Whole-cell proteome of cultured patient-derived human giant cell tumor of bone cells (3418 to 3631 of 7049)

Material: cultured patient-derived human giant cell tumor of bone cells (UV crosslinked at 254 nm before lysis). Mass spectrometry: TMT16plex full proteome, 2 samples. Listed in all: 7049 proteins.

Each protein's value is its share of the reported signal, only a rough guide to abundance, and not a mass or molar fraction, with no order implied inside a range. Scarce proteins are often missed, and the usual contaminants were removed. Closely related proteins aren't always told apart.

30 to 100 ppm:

| symbol | protein name |
| --- | --- |
| ACSS2 | Acetyl-coenzyme A synthetase, cytoplasmic |
| ACSS3 | Acyl-CoA synthetase short-chain family member 3, mitochondrial |
| ACTR8 | Actin-related protein 8 |
| AFG2B | ATPase family gene 2 protein homolog B |
| AGAP3 | Arf-GAP with GTPase, ANK repeat and PH domain-containing protein 3 |
| AGPAT1 | 1-acyl-sn-glycerol-3-phosphate acyltransferase alpha |
| AK4 | Adenylate kinase 4, mitochondrial |
| AKT1S1 | Proline-rich AKT1 substrate 1 |
| ALG11 | GDP-Man:Man(3)GlcNAc(2)-PP-Dol alpha-1,2-mannosyltransferase |
| ALMS1 | Alstrom syndrome protein 1 |
| ANAPC5 | Anaphase-promoting complex subunit 5 |
| ANK3 | Ankyrin-3 |
| APBB2 | Amyloid beta precursor protein binding family B member 2 |
| APOOL | MICOS complex subunit MIC27 |
| ARFIP2 | Arfaptin-2 |
| ARHGEF12 | Rho guanine nucleotide exchange factor 12 |
| ARHGEF17 | Rho guanine nucleotide exchange factor 17 |
| ARMCX3 | Armadillo repeat-containing X-linked protein 3 |
| ASMTL | Probable bifunctional dTTP/UTP pyrophosphatase/methyltransferase protein |
| ASPSCR1 | Tether containing UBX domain for GLUT4 |
| ATM | Serine-protein kinase ATM |
| ATP6AP2 | Renin receptor |
| BAIAP2L1 | BAR/IMD domain-containing adapter protein 2-like 1 |
| BRD3 | Bromodomain-containing protein 3 |
| BUD13 | BUD13 homolog |
| C11orf68 | UPF0696 protein C11orf68 |
| C12orf45 | NOP protein chaperone 1 |
| C2CD5 | C2 domain-containing protein 5 |
| CALCOCO2 | Calcium-binding and coiled-coil domain-containing protein 2 |
| CAMSAP2 | Calmodulin-regulated spectrin-associated protein 2 |
| CARMIL1 | F-actin-uncapping protein LRRC16A |
| CAV1 | Caveolin-1 |
| CAV2 | Caveolin-2 |
| CBL | E3 ubiquitin-protein ligase CBL |
| CD47 | Leukocyte surface antigen CD47 |
| CDK4 | Cyclin-dependent kinase 4 |
| CENPC | Centromere protein C |
| CEP97 | Centrosomal protein of 97 kDa |
| CIAO1 | Probable cytosolic iron-sulfur protein assembly protein CIAO1 |
| CLSPN | Claspin |
| COA3 | Cytochrome c oxidase assembly factor 3 homolog, mitochondrial |
| CPQ | Carboxypeptidase Q |
| CRIPT | Cysteine-rich PDZ-binding protein |
| CROCC | Rootletin |
| CSGALNACT2 | Chondroitin sulfate N-acetylgalactosaminyltransferase 2 |
| CTDSPL2 | CTD small phosphatase-like protein 2 |
| CTHRC1 | Collagen triple helix repeat-containing protein 1 |
| CUL7 | Cullin-7 |
| CXXC1 | CXXC finger 1 (PHD domain), isoform CRA_c |
| DCAF7 | DDB1- and CUL4-associated factor 7 |
| DIABLO | Diablo IAP-binding mitochondrial protein |
| DMAP1 | DNA methyltransferase 1-associated protein 1 |
| DNAH5 | Dynein axonemal heavy chain 5 |
| DNAJC19 | Mitochondrial import inner membrane translocase subunit TIM14 |
| DNMBP | Dynamin-binding protein |
| DPH1 | Diphthamide biosynthesis protein 1 |
| ECD | Protein ecdysoneless homolog |
| EHD3 | EH domain-containing protein 3 |
| EHMT1 | Histone-lysine N-methyltransferase EHMT1 |
| EP400 | E1A-binding protein p400 |
| ERI3 | ERI1 exoribonuclease 3 |
| ETS1 | Protein C-ets-1 |
| FAM210A | Protein FAM210A |
| FARS2 | Phenylalanine--tRNA ligase, mitochondrial |
| FASTKD5 | FAST kinase domain-containing protein 5, mitochondrial |
| FHL1 | Four and a half LIM domains protein 1 |
| FKBP14 | Peptidyl-prolyl cis-trans isomerase FKBP14 |
| FTH1 | Ferritin heavy chain |
| GATB | Glutamyl-tRNA(Gln) amidotransferase subunit B, mitochondrial |
| GNB1L | Guanine nucleotide-binding protein subunit beta-like protein 1 |
| GNG5 | Guanine nucleotide-binding protein G(I)/G(S)/G(O) subunit gamma-5 |
| GPSM1 | G-protein-signaling modulator 1 |
| GSK3B | Glycogen synthase kinase-3 beta |
| GUK1 | Guanylate kinase |
| GUSB | Beta-glucuronidase |
| H1-5 | Histone H1.5 |
| HAPLN1 | Hyaluronan and proteoglycan link protein 1 |
| HAUS3 | HAUS augmin-like complex subunit 3 |
| HIBADH | 3-hydroxyisobutyrate dehydrogenase, mitochondrial |
| HPCAL1 | Hippocalcin-like protein 1 |
| IFI35 | Interferon-induced 35 kDa protein |
| INCENP | Inner centromere protein |
| JMJD1C | Probable JmjC domain-containing histone demethylation protein 2C |
| KCTD10 | BTB/POZ domain-containing adapter for CUL3-mediated RhoA degradation protein 3 |
| KIF1B | Kinesin-like protein KIF1B |
| KIF21A | Kinesin-like protein KIF21A |
| LAMA4 | Laminin subunit alpha-4 |
| LDLRAP1 | Low density lipoprotein receptor adapter protein 1 |
| LEO1 | RNA polymerase-associated protein LEO1 |
| LGALS3 | Galectin-3 |
| LLGL1 | Lethal(2) giant larvae protein homolog 1 |
| LRRC57 | Leucine-rich repeat-containing protein 57 |
| LRWD1 | Leucine-rich repeat and WD repeat-containing protein 1 |
| LSM7 | U6 snRNA-associated Sm-like protein LSm7 |
| LUC7L3 | Luc7-like protein 3 |
| MAEA | Macrophage erythroblast attacher |
| MAN1B1 | Endoplasmic reticulum mannosyl-oligosaccharide 1,2-alpha-mannosidase |
| MAP2K7 | Dual specificity mitogen-activated protein kinase kinase 7 |
| MARCKSL1 | MARCKS-related protein |
| MCM3AP | Germinal-center associated nuclear protein |
| MCU | Calcium uniporter protein, mitochondrial |
| MECR | Enoyl-[acyl-carrier-protein] reductase, mitochondrial |
| MED15 | Mediator of RNA polymerase II transcription subunit 15 |
| MED27 | Mediator of RNA polymerase II transcription subunit 27 |
| MELK | Maternal embryonic leucine zipper kinase |
| MFSD10 | Major facilitator superfamily domain-containing protein 10 |
| MICAL3 | [F-actin]-monooxygenase MICAL3 |
| MID1 | E3 ubiquitin-protein ligase Midline-1 |
| MORC2 | ATPase MORC2 |
| MRPL23 | 39S ribosomal protein L23, mitochondrial |
| MRPL30 | Large ribosomal subunit protein uL30m |
| MRPL48 | 39S ribosomal protein L48, mitochondrial |
| MRPL51 | Large ribosomal subunit protein mL51 |
| MRPS30 | Large ribosomal subunit protein mL65 |
| MTX1 | Metaxin-1 |
| MYEF2 | Myelin expression factor 2 |
| NAA35 | N-alpha-acetyltransferase 35, NatC auxiliary subunit |
| NAT14 | Probable N-acetyltransferase 14 |
| NCAPH | Condensin complex subunit 2 |
| NDUFA11 | NADH dehydrogenase [ubiquinone] 1 alpha subcomplex subunit 11 |
| NDUFA2 | NADH dehydrogenase [ubiquinone] 1 alpha subcomplex subunit 2 |
| NEDD8-MDP1 | Protein NEDD8-MDP1 |
| NIPSNAP2 | Protein NipSnap homolog 2 |
| NME3 | Nucleoside diphosphate kinase 3 |
| NOA1 | Nitric oxide-associated protein 1 |
| NSMCE3 | Non-structural maintenance of chromosomes element 3 homolog |
| NUDT9 | ADP-ribose pyrophosphatase, mitochondrial |
| OXR1 | Oxidation resistance protein 1 |
| PARL | Presenilin-associated rhomboid-like protein, mitochondrial |
| PBXIP1 | Pre-B-cell leukemia transcription factor-interacting protein 1 |
| PCNT | Pericentrin |
| PCOLCE | Procollagen C-endopeptidase enhancer 1 |
| PGP | Glycerol-3-phosphate phosphatase |
| PHKA2 | Phosphorylase b kinase regulatory subunit alpha, liver isoform |
| PIKFYVE | 1-phosphatidylinositol 3-phosphate 5-kinase |
| PITHD1 | PITH domain-containing protein 1 |
| PREB | Guanine nucleotide-exchange factor SEC12 |
| PRKACA | cAMP-dependent protein kinase catalytic subunit alpha |
| PRKD2 | Serine/threonine-protein kinase D2 |
| PRMT3 | Protein arginine N-methyltransferase 3 |
| PRP4K | Serine/threonine-protein kinase PRP4 homolog |
| PRPF38B | Pre-mRNA-splicing factor 38B |
| PSAP | Prosaposin |
| PSD3 | PH and SEC7 domain-containing protein 3 |
| PSMG1 | Proteasome assembly chaperone 1 |
| QTRT2 | Queuine tRNA-ribosyltransferase accessory subunit 2 |
| RAB24 | Ras-related protein Rab-24 |
| RAB27B | Ras-related protein Rab-27B |
| RAB35 | Ras-related protein Rab-35 |
| RAB6A | Ras-related protein Rab-6A |
| RABGAP1L | Rab GTPase-activating protein 1-like |
| RABGEF1 | Rab5 GDP/GTP exchange factor |
| REXO4 | RNA exonuclease 4 |
| RLIG1 | RNA ligase 1 |
| RMND5A | E3 ubiquitin-protein transferase RMND5A |
| RPL31 | Large ribosomal subunit protein eL31 |
| RRAGA | Ras-related GTP-binding protein A |
| RSF1 | Remodeling and spacing factor 1 |
| RUNX1 | Runt-related transcription factor 1 |
| SAMD4B | Protein Smaug homolog 2 |
| SAP30 | Histone deacetylase complex subunit SAP30 |
| SAR1B | Small COPII coat GTPase SAR1B |
| SASH1 | SAM and SH3 domain-containing protein 1 |
| SCLY | Selenocysteine lyase |
| SCPEP1 | Retinoid-inducible serine carboxypeptidase |
| SDC2 | Syndecan-2 |
| SEC24A | Protein transport protein Sec24A |
| SEC61A1 | Protein transport protein Sec61 subunit alpha isoform 1 |
| SEMA7A | Semaphorin-7A |
| SEPHS1 | Selenide, water dikinase 1 |
| SH3D19 | SH3 domain-containing protein 19 |
| SHROOM3 | Protein Shroom3 |
| SKP1 | S-phase kinase-associated protein 1 |
| SKP2 | S-phase kinase-associated protein 2 |
| SLC19A1 | Reduced folate transporter |
| SLC35B2 | Adenosine 3'-phospho 5'-phosphosulfate transporter 1 |
| SLC4A2 | Anion exchange protein 2 |
| SNX18 | Sorting nexin-18 |
| SPAG1 | Sperm-associated antigen 1 |
| SPATS2 | Spermatogenesis-associated serine-rich protein 2 |
| SPTBN2 | Spectrin beta chain, non-erythrocytic 2 |
| SPTY2D1 | Protein SPT2 homolog |
| SRC | Proto-oncogene tyrosine-protein kinase Src |
| SRPK2 | SRSF protein kinase 2 |
| SRRM1 | Serine/arginine repetitive matrix protein 1 |
| SSR4 | Translocon-associated protein subunit delta |
| STRBP | Spermatid perinuclear RNA-binding protein |
| STX12 | Syntaxin-12 |
| TBC1D13 | TBC1 domain family member 13 |
| TCEB1 | Transcription elongation factor B polypeptide 1 |
| TCF25 | Ribosome quality control complex subunit TCF25 |
| TIMM17B | Mitochondrial import inner membrane translocase subunit Tim17-B |
| TIMP3 | Metalloproteinase inhibitor 3 |
| TLK2 | Serine/threonine-protein kinase tousled-like 2 |
| TMEM126A | Transmembrane protein 126A |
| TMEM181 | Transmembrane protein 181 |
| TOP3A | DNA topoisomerase 3-alpha |
| TOR1A | Torsin-1A |
| TPMT | Thiopurine S-methyltransferase |
| TRAPPC4 | Trafficking protein particle complex subunit 4 |
| TRHDE | Thyrotropin-releasing hormone-degrading ectoenzyme |
| TRIM21 | E3 ubiquitin-protein ligase TRIM21 |
| TRIM3 | Tripartite motif-containing protein 3 |
| TXNDC9 | Thioredoxin domain-containing protein 9 |
| VPS41 | Vacuolar protein sorting-associated protein 41 homolog |
| VTI1B | Vesicle transport through interaction with t-SNAREs homolog 1B |
| WDR45B | WD repeat domain phosphoinositide-interacting protein 3 |
| WLS | Protein wntless homolog |
| YIPF3 | Protein YIPF3 |
| ZC3HC1 | Nuclear-interacting partner of ALK |
| ZMYM2 | Zinc finger MYM-type protein 2 |
| ZNF148 | Zinc finger protein 148 |
| ZNF787 | Zinc finger protein 787 |
| ZZEF1 | Zinc finger ZZ-type and EF-hand domain-containing protein 1 |